CELE_Y54F10AR.1 (Phosphatidylinositol transfer protein N-terminal domain-containing protein), Caenorhabditis elegans

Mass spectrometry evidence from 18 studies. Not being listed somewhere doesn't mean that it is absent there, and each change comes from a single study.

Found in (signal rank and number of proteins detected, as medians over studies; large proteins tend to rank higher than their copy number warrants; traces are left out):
dauer larva — no. 960 of 3100 (1 study)
whole animal — no. 1300 of 5000 (3 studies, 1300 to 1700)
larva — no. 1100 of 3300 (1 study)
whole body — no. 1500 of 5100 (3 studies, 840 to 1600)
whole organism — no. 1500 of 4100 (6 studies, 810 to 3000)
young adult — no. 2000 of 5200 (2 studies, 1600 to 2300)
gonad — no. 1400 of 2500 (1 study)
intestine — no. 1400 of 2100 (1 study)

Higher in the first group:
GCN1 mutant vs wild type, young, in polysome fraction of Caenorhabditis elegans: 1.7-fold (n=3)
added Sip1 vs no added chaperone, in insoluble fraction of lysate from non-synchronized hsp-17 deletion Caenorhabditis elegans heated at 37 °C: 1.8-fold (n=4)

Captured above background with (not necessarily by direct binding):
GCN-1 pull-down vs N2 control, in GFP-Trap pull-downs from Caenorhabditis elegans: quantified only in GCN-1 IP (n=3)